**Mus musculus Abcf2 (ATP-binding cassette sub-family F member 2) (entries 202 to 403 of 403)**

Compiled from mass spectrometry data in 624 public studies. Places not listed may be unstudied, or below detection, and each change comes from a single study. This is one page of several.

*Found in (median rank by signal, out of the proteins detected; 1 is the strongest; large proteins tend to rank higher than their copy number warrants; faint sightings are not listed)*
- peritoneal macrophages | rank 2500 of 6800 (1 study)
- glomerulus | rank 2200 of 5100 (4 studies, 1700 to 2200)
- ileum | rank 2400 of 6100 (1 study)
- alveolar macrophages | rank 2000 of 4000 (1 study)
- Purkinje cells | rank 1600 of 2600 (1 study)
- hypothalamus | rank 2500 of 6300 (5 studies, 2300 to 3900)
- hepatoma cells | rank 2900 of 8600 (1 study)
- liver sinusoidal endothelial cells | rank 2500 of 6500 (1 study)
- submandibular gland | rank 2000 of 3900 (1 study)
- hippocampal CA pyramidal cell layer | rank 2000 of 3800 (1 study)
- colon | rank 2300 of 4800 (7 studies, 1300 to 3100)
- MIN6 cells | rank 2400 of 5600 (2 studies, 1300 to 3600)
- visceral adipose tissue | rank 3100 of 8700 (1 study)
- spinal cord stem cell cultures | rank 2300 of 4900 (1 study)
- tendon | rank 1800 of 3000 (2 studies, 1500 to 2000)
- mini-oocytes | rank 2600 of 6000 (1 study)
- subcutaneous adipose tissue | rank 3100 of 8700 (1 study)
- large intestine | rank 2800 of 7300 (1 study)
- 3T3-L1 adipocytes | rank 1800 of 3000 (1 study)
- hippocampus | rank 2400 of 4800 (29 studies, middle half 1900 to 2600)
- thoracic aorta | rank 3000 of 7900 (1 study)
- cerebral cortex | rank 2600 of 5600 (12 studies, middle half 2300 to 3000)
- kidney | rank 2600 of 5800 (19 studies, middle half 2200 to 3200)
- gonadal white adipocytes | rank 3000 of 7600 (1 study)
- left ventricle | rank 2400 of 4900 (4 studies, 1800 to 2900)
- saliva | rank 1800 of 2700 (1 study)
- sciatic nerve | rank 2900 of 6700 (4 studies, 2100 to 3000)
- left atrium | rank 2500 of 5300 (2 studies, 2400 to 2600)
- sperm | rank 2300 of 4200 (1 study)
- pancreatic islets | rank 3000 of 7200 (4 studies, 2000 to 3800)
- late 1-cell embryo | rank 2500 of 5200 (2 studies, 2400 to 2700)
- kidney glomerulus | rank 3300 of 8800 (1 study)
- right ventricle | rank 2500 of 4900 (3 studies, 2000 to 2500)
- hippocampal neurons | rank 3000 of 7300 (2 studies, 3000 to 3100)
- circle of Willis | rank 2200 of 4000 (1 study)
- mesangial cells | rank 2100 of 3500 (1 study)
- MII oocytes | rank 2600 of 5200 (2 studies, 2600 to 2700)
- forearm bone | rank 2900 of 6400 (1 study)
- forepaw | rank 2100 of 3500 (1 study)
- pancreatic epithelial cells | rank 2600 of 5400 (1 study)
- glomerular endothelial cells | rank 2300 of 4000 (1 study)
- dentate gyrus granule cell layer | rank 2200 of 3700 (1 study)
- full-grown oocytes | rank 2400 of 4200 (1 study)
- gonadal adipose tissue | rank 2900 of 6400 (1 study)
- distal colon | rank 2800 of 6000 (1 study)
- brown adipose tissue | rank 2700 of 5400 (4 studies, 2200 to 2900)
- cortex | rank 2400 of 4200 (1 study)
- bone marrow neutrophils | rank 2400 of 4000 (3 studies, 1700 to 2700)
- femur | rank 2900 of 6200 (1 study)
- right atrium | rank 2800 of 5500 (2 studies, 2700 to 2800)
- adipose tissue | rank 3000 of 6500 (1 study)
- proximal colon | rank 2900 of 5900 (1 study)
- inhibitory forebrain neurons | rank 2300 of 3800 (1 study)
- primary hepatocytes | rank 2600 of 4900 (2 studies, 2100 to 3200)
- small intestine epithelium | rank 2500 of 4200 (2 studies, 2000 to 3000)
- pelvis | rank 3000 of 6100 (1 study)
- microglia | rank 3000 of 6000 (9 studies, middle half 2600 to 3500)
- cortico-hippocampal neurons | rank 2500 of 4000 (1 study)
- sublingual gland | rank 2500 of 3900 (1 study)
- cortical cultures (Mus musculus with Human alphaherpesvirus 1) | rank 2600 of 4100 (1 study)
- cecum | rank 2600 of 4200 (1 study)
- peritoneal exudate cells | rank 2800 of 4700 (1 study)
- lung neutrophils | rank 2800 of 4200 (1 study)
- liver endothelial cells | rank 2700 of 4100 (1 study)
- epididymal white adipose tissue | rank 3200 of 5500 (4 studies, 2000 to 4800)
- subcutaneous white adipose tissue | rank 3400 of 6100 (3 studies, 3000 to 4800)
- primary neurons | rank 4200 of 9200 (1 study)
- cultured hippocampal neurons | rank 2900 of 4400 (1 study)
- peritoneal mast cells | rank 3000 of 4700 (1 study)
- splenic red pulp macrophages | rank 3600 of 6400 (1 study)
- dentate gyrus | rank 3200 of 4700 (1 study)
- calvaria | rank 3200 of 4600 (1 study)
- aorta | rank 3300 of 4800 (1 study)
- blood myeloid cells | rank 3700 of 6000 (1 study)

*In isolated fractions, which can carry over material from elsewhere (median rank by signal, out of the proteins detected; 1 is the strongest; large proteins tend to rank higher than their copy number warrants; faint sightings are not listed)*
- J774 macrophages, light membranes | rank 220 of 3100 (1 study)
- testis, 80S ribosomes | rank 190 of 1300 (1 study)
- gastrocnemius muscle, soluble fraction | rank 350 of 4300 (1 study)
- C2C12 cells, cytoplasm | rank 460 of 6900 (1 study)
- embryonic stem cells, mitotic chromosomes | rank 310 of 3100 (1 study)
- heart left ventricle, soluble fraction | rank 510 of 3800 (1 study)
- embryonic stem cells, cytosol | rank 480 of 3300 (1 study)
- GT1-7 cells, mitochondria | rank 500 of 3400 (1 study)
- GT1-7 cells, light organelle pellet | rank 520 of 3500 (1 study)
- small intestinal epithelial cells, cytosol | rank 630 of 4900 (1 study)
- stem cells, chromatin | rank 590 of 4300 (1 study)
- B16-F10 cells, protein aggregates | rank 350 of 1400 (1 study)
- dermal microvascular endothelial cells, extracellular vesicles | rank 590 of 3300 (1 study)
- MH-S cells, extracellular vesicles | rank 670 of 4300 (1 study)
- mesothelial cells, cytosol | rank 670 of 4200 (1 study)
- retina photoreceptor segments, photoreceptor segments | rank 580 of 3000 (1 study)
- hepatic stellate cells, cytosol | rank 620 of 3100 (1 study)
- embryonic stem cells, nuclear extract | rank 600 of 2700 (1 study)
- embryonic stem cells, nucleus | rank 880 of 5400 (2 studies, 850 to 900)
- embryonic stem cells, chromatin | rank 740 of 3400 (3 studies, 730 to 2200)
- pluripotent stem cells, chromatin | rank 940 of 5600 (1 study)
- frontal cortex, synaptosomes | rank 700 of 3000 (1 study)
- T-cell blasts, T-cell immunological synaptosomes | rank 760 of 3300 (1 study)
- RAW264.7 cells, phagosomes | rank 710 of 2800 (1 study)
- bone marrow, cytoplasm | rank 1200 of 7300 (1 study)
- iKras PDAC cells, RNA-bound proteins (OOPS interface) | rank 770 of 2600 (1 study)
- primary myoblasts, cytoplasm | rank 950 of 3800 (1 study)
- brain, pericentric heterochromatin | rank 820 of 2800 (1 study)
- mesothelial cells, membranes | rank 1200 of 6000 (1 study)
- pancreas, soluble fraction | rank 1000 of 4000 (1 study)
- skeletal muscle, soluble fraction | rank 920 of 3100 (1 study)
- spinal cord, insoluble fraction | rank 1100 of 3800 (1 study)
- brain endothelial cells, extracellular vesicles | rank 1200 of 4900 (1 study)
- epiblast stem cells, chromatin | rank 1100 of 4000 (1 study)
- small intestinal epithelial cells, membranes | rank 1400 of 6400 (1 study)
- C2C12 cells, nucleus | rank 1500 of 5800 (1 study)
- bone marrow, membranes | rank 2100 of 8500 (1 study)

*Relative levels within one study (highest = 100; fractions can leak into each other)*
- left ventricle 100, right ventricle 67, left atrium 50, right atrium 37
- liver 100, brain 78, kidney 54
- thymus 100, spleen 29, lung 3
- blastocyst 100, morula 66, 8-cell embryo 57, 4-cell embryo 40, down to MII oocytes 18
- skeletal muscle 100, muscle-tendon junction 96, tendon 32
- BV-2 cells 100, cultured microglia 68, microglia 38
- bone marrow 100, skeletal muscle 91, spleen 83, small intestine 71, down to kidney 33
- paw skin 100, dorsal root ganglion 80, dorsal spinal cord 74, sciatic nerve 41
- fractions of 4T1 cells: blebbisomes 100, large extracellular vesicles 81, small extracellular vesicles 44, motile vesicles 37, down to 2800 g pellet 21

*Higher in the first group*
- 3T3-L1 adipocytes differentiated in culture | Lactobacillus reuteri lysate vs untreated, day 8 of differentiation | 3.6x (n=4)
- primary B cells from mouse lymph nodes, activated in culture | LPS + IL-4 stimulation vs naive | 5.2x (n=3)
- primary B cells from mouse lymph nodes | activated vs naive | 5.9x (n=3)
- CD19+ B cells sorted from lymph nodes of adult C57BL/6 mice | LPS and IL-4 (24 h) vs naive | 4.5x (n=3)
- splenic CD23+ B cells from mice, purified and stimulated in vitro | TLR9 ligand added vs none, in wild-type B cells stimulated with anti-IgM and anti-CD40 | 1.5x (n=4)
- splenic CD23+ B cells from mice, purified and stimulated in vitro | TLR9 ligand added vs none, in Rock1 knockout B cells stimulated with anti-IgM and anti-CD40 | 1.5x (n=4)
- B cells purified from lymph nodes of adult C57BL/6 mice | anti-CD40 (40 h) vs naive | 2.8x (n=3)
- B cells purified from lymph nodes of adult C57BL/6 mice | anti-CD40 + IL-4 (40 h) vs naive | 3.6x (n=3)
- B cells purified from lymph nodes of adult C57BL/6 mice | anti-IgM (40 h) vs naive | 5.2x (n=3)
- B cells purified from lymph nodes of adult C57BL/6 mice | anti-IgM + anti-CD40 (40 h) vs naive | 5.8x (n=3); this study has 2 more such comparisons
- sorted CD45-intermediate B220-intermediate IgM-negative pro- and pre-B cell precursors from bone marrow of mice | leukemia with homozygous mutant IL7R vs control pro/pre-B cells | 1.6x (n=3)
- primary CD4+ T cells from mice transduced with an empty vector | CD3/CD28 activation for 24 h vs non-stimulated, empty vector | 1.6x (n=4)
- primary CD4+ T cells from mice transduced with an empty vector | CD3/CD28 activation for 48 h vs non-stimulated, empty vector | 1.7x (n=4)
- activated CD8+ T cells from mice | NAE1 knockout vs wild type | 1.8x (n=4)
- CD8+ T cells from wild-type mice | CD3/CD28 stimulation for 48 h vs not stimulated, Foxk1 knockout | 3.7x (n=4)
- decellularized extracellular matrix of colon from mice | DSS colitis day 10 vs healthy | 1.5x (n=5)
- mouse embryonic fibroblasts and early iPSC colonies during reprogramming with Yamanaka factors | day 3 vs day 0 of reprogramming, wild-type | 1.6x (n=3)
- mouse embryonic stem cells (E14TG2a) differentiated towards epiblast-like cells | 48 h of epiblast-like cell induction vs untreated | 1.9x (n=4)
- mouse embryonic stem cells (E14TG2a) differentiated towards epiblast-like cells | 72 h of epiblast-like cell induction vs untreated | 1.7x (n=4)
- mouse E14Tg2a embryonic stem cells | serum/LIF steady state vs 2iL ground state | 1.5x (n=3)
- intestinal epithelial cells isolated from the colon of mice | wild-type Citrobacter rodentium infection vs uninfected | 1.7x (n=2)
- mouse oocytes and preimplantation embryos | late 2-cell embryo vs late 1-cell embryo | 1.6x (n=3)
- liver of mice | HPRT1 DsiRNA lipid nanoparticles vs no lipid nanoparticles, wild type | 2x (n=3)
- lung of mice | Bothrops jararaca venom (3 h) vs saline | 1.7x (n=6)
- mouse MBEC4 brain microvascular endothelial cells | low arginine vs normal arginine medium, both with DMSO | 1.6x (n=3)
- naive CD4+ T cells purified from spleens of mice | 24 h activation with anti-CD3/CD28 vs resting, young mice | 4.5x (n=3)
- primary hepatocytes isolated from liver of adult male C57BL/6NTac mice and 2D-cultured vs liver of adult male C57BL/6NTac mice | 24 h 2D culture of primary hepatocytes vs whole liver | quantified only in Cultured 24 h (n=8)
- sorted blood reticulocytes of mice | Ube2h conditional knockout vs wild type | 1.4x (n=3)
- sorted blood reticulocytes of mice | Ube2h conditional knockout (Vav1-Cre) vs wild type | 1.6x (n=3)
- sorted blood reticulocytes of mice | Maea conditional knockout (Vav1-Cre) vs wild type | 2x (n=2)
- flow-sorted splenic CD4+ T cells from Plasmodium chabaudi-infected mice at day 6 of infection | activated (CD11a-positive) vs control (CD11a-negative) CD4+ T cells, in P2rx7 knockout mice | 1.7x (n=3)

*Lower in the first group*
- secreted proteins in concentrated culture supernatant of mouse 9091 pancreatic cancer cells | trametinib plus nintedanib (3 days) vs untreated | 8.3x (n=3)
- secreted proteins in concentrated culture supernatant of mouse 9091 pancreatic cancer cells | trametinib plus nintedanib (7 days) vs untreated | 9.3x (n=3)
- primary B cells from mouse lymph nodes, activated in culture | rapamycin vs no rapamycin, both with anti-IgM + anti-CD40 + IL-4 | 1.6x (n=3)
- mouse Ba/F3 cells expressing FLT3-ITD with the insertion in the juxtamembrane domain | quizartinib (24 h) vs untreated | 1.6x (n=4)
- mouse Ba/F3 cells expressing FLT3-ITD with the insertion in the tyrosine kinase domain | quizartinib (24 h) vs untreated | 1.6x (n=4)
- single pre-implantation mouse embryos | mTOR inhibitor (5 days) vs normal E4.5 | 1.8x (n=4)
- chromatin purified by SPACE from 46C mouse embryonic stem cells | 2i + LIF medium vs serum + LIF medium | 1.8x (n=2)
- mouse E14 embryonic stem cells | mTOR inhibitor (24 h) vs untreated | 1.7x (n=3)
- mouse E14 embryonic stem cells | mTOR inhibitor (48 h) vs untreated | 1.8x (n=3)
- mouse EPP2 pancreatic cancer cells with doxycycline-induced Cas9 | 50 nM rapamycin (40 h) vs DMSO in Ctu1 knockout cells | 1.5x (n=5)
- mouse EPP2 pancreatic cancer cells with doxycycline-induced Cas9 | 50 nM rapamycin (40 h) vs DMSO in Elp3 knockout cells | 1.6x (n=5)
- gastrocnemius muscle of adult male mice | COX10 knockout vs wild type | 1.9x (n=3)
- neutrophils differentiated from mouse Hoxb8 cells for 4 days vs mouse Hoxb8 cell-derived progenitors, before differentiation | day 4 neutrophils vs day 0 progenitors, control cells | 2x (n=3)
- mini-gut organoids grown from mouse Lgr5+ intestinal stem cells in Matrigel | differentiated enterocyte-like state (Wnt inhibition with IWP-2) vs crypt-like state (Wnt stimulation with CHIR99021) | 1.8x (n=3)
- mini-gut organoids grown in Matrigel from mouse Lgr5+ intestinal stem cells | differentiated (Wnt inhibition, IWP-2) vs crypt-like (Wnt stimulation, CHIR99021) | 1.8x (n=3)
- oocytes isolated from mouse ovaries | postnatal day 5 vs day 2 | 2x (n=6)
- oocytes isolated from mouse ovaries | postnatal day 15 vs day 10 | 1.9x (n=6)
- skeletal muscle of C57BL/6N mice | CAG-TFAM overexpression vs control | 2.5x (n=4)
- spleen of C57BL/6J mice | 4 weeks vs 1 week of age | 1.6x (n=10)
- spleen of C57BL/6J mice | 8 weeks vs 4 weeks of age | 1.5x (n=10)

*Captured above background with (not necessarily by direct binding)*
- affinity pull-downs from cultured mouse cells | TBK1 pull-down vs GFP alone | 2.3x (n=8)
- anti-FLAG pull-downs from mouse embryonic fibroblasts | HDAC1-FLAG pull-down vs control pull-down | 15x (n=4)
- anti-FLAG pull-downs from formaldehyde-crosslinked doxycycline-inducible Dppa3-FLAG mouse embryonic stem cells | DPPA3-FLAG anti-FLAG pull-down vs control IgG | 2.4x (n=3)
- EU-RNA click-chemistry pull-downs from mouse embryonic stem cells | EU-labelled vs no-EU control, 0 h of NANOG degradation | quantified only in EU 0 h (n=3)
- TRAP eluates from hearts of RiboTag mice | HA ribosome pull-down vs control without HA, after transverse aortic constriction | 2.2x (n=4)
- GST pull-downs from nuclear extracts of livers of adult male C57BL/6N mice | GST-Zfp697 pull-down vs GST alone | quantified only in GST-Zfp697 (n=3)
- anti-HA pull-downs from mouse N2a cells stably expressing HA-FLAG-tagged proteins | HA-FLAG-CCNF pull-down vs HA-FLAG-TBC1D7 pull-down | 3.3x (n=3)
- streptavidin pull-downs of biotinylated proteins from S-phase synchronized mouse NIH3T3 cells | POLE3-TurboID pull-down vs control | 5x (n=2)
- anti-FLAG pull-downs from conditionally immortalized mouse podocytes (hsMPs) expressing 3XFLAG-tagged protein | 3XFLAG-YAP pull-down vs 3XFLAG-Ruby pull-down | quantified only in YAP bait (n=5)
- anti-FLAG pull-downs from conditionally immortalized mouse podocytes (hsMPs) expressing 3XFLAG-tagged protein | 3XFLAG-TAZ pull-down vs 3XFLAG-Ruby pull-down | quantified only in TAZ bait (n=5)

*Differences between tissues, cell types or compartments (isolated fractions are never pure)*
- extracellular vesicles from mouse 4T1 breast cancer cells | MoVes vs large EVs | 2.4x lower (n=3)
- Mus musculus | GFP-positive interneurons vs GFP-negative cells, both sham | 1.8x lower (n=6)
- Mus musculus | kidney vs brain | 1.5x lower (n=2)
- Mus musculus nuclear extract | kidney vs liver, ZT4 | 1.6x lower (n=3)
- Mus musculus nuclear extract | kidney vs liver, ZT7 | 1.8x lower (n=3)
- heart tissue of mice | left atrium vs left ventricle | 1.8x lower (n=3)
- Mus musculus nuclear extract | lung vs liver, ZT7 | 1.9x lower (n=3)
- mouse neural stem cells | nucleus vs cytosol | 1.5x lower (n=4)
- Mus musculus | pDC vs cDC1 | 1.7x lower (n=4)
- Mus musculus | podocytes vs endothelial cells | 1.7x higher (n=5)
- Mus musculus | outer nuclear layer vs photoreceptor segments, in control mice | 25x lower (n=6)
- heart tissue of mice | right atrium vs right ventricle | 1.8x lower (n=3)
- Mus musculus | epithelial cell-enriched fraction vs whole jejunum tissue | 1.5x lower (n=9)
- Mus musculus T-cell blasts | TIS vs parental cell lysate | 1.5x lower (n=3)
- Mus musculus T-cell blasts | exosomes vs parental cell lysate | 14x lower (n=3)
- Mus musculus T-cell blasts | exosomes vs parental cell lysate | 1.6x lower (n=3)
- soleus muscle of mice, dissected into parts | tendon vs central muscle | 3.2x lower (n=4)
- soleus muscle of mice, dissected into parts | tendon vs muscle-tendon junction | 3.2x lower (n=4)
- Mus musculus | thymus vs spleen | 3x higher (n=3)

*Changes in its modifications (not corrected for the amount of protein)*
- S354 phosphorylation (Q99LE6): cortex of 4-6 week-old mice | TrkC D240A;D242A knock-in vs wild type | 1.9x higher (n=4)
- S354 phosphorylation (Q99LE6): hippocampus of 4-week-old mice | TrkC D240A;D242A knock-in vs wild type | 1.6x higher (n=4)